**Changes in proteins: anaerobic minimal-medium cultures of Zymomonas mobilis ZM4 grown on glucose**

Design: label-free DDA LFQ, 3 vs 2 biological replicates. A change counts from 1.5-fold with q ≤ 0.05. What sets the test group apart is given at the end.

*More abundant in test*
GCN5-related N-acetyltransferase (ZMO0208): 3.4-fold, 3/3 agree
ZMO0038: 2.3-fold, 3/3 agree
Heat shock protein DnaJ domain protein (ZMO1545): 1.9-fold, 3/3 agree
DEAD/DEAH box helicase domain protein (ZMO1417): 1.8-fold, 3/3 agree
Sel1 domain protein repeat-containing protein (ZMO0026): 1.8-fold, 3/3 agree

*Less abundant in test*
TOBE domain protein (ZMO1838): 7.9-fold, 3/3 agree
NifZ family protein (ZMO1819): 5.7-fold, 3/3 agree
Nitrogen-fixing NifU domain protein (ZMO1833): 4.8-fold, 3/3 agree
Major tail tube protein (ZMO0069): 3.8-fold, 3/3 agree
Iron-sulfur cluster assembly accessory protein (ZMO1832): 3.4-fold, 3/3 agree
FAD:protein FMN transferase (ZMO1842): 3-fold, 3/3 agree
GCN5-related N-acetyltransferase (ZMO0508): 2.5-fold, 3/3 agree
FeMo cofactor biosynthesis protein NifB (ZMO1817): 2.2-fold, 3/3 agree
Uncharacterized protein (ZMO1464): 2.1-fold, 3/3 agree
Uncharacterized protein (ZMO0934): 2-fold, 3/3 agree
Nitrogenase-stabilizing/protective protein NifW (nifW): 1.8-fold, 3/3 agree
Lytic transglycosylase catalytic (ZMO1186): 1.8-fold, 3/3 agree
Homocitrate synthase (ZMO1835): 1.8-fold, 3/3 agree
Nitrogenase iron-molybdenum cofactor biosynthesis protein NifE (ZMO1826): 1.7-fold, 3/3 agree
Positive regulator of sigma E, RseC/MucC (ZMO1841): 1.7-fold, 3/3 agree
Nitrogenase iron-molybdenum cofactor biosynthesis protein NifN (ZMO1827): 1.5-fold, 3/3 agree
Thiamine pyrimidine synthase (ZMO1462): 1.5-fold, 3/3 agree

The two groups: 15 mM NH4Cl added for 60 min vs N2-fixing control without ammonium. Zymomonas mobilis fixes N2 using a molybdenum nitrogenase encoded by the nif gene cluster, and ammonium is expected to repress this energetically costly system. Anaerobic glucose cultures growing on N2 were given 15 mM ammonium chloride. After 60 minutes they were compared with cultures kept without ammonium.

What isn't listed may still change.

Many of the decreases fall on the nif cluster: NifZ, the NifU-domain protein, NifB, NifW, homocitrate synthase and FeMo-cofactor biosynthesis proteins. A TOBE-domain protein, a domain type usually linked to molybdate binding, falls most (7.9-fold). The nitrogenase structural subunits themselves do not pass the test at this time, and the increases are few and modest, led by the acetyltransferase ZMO0208.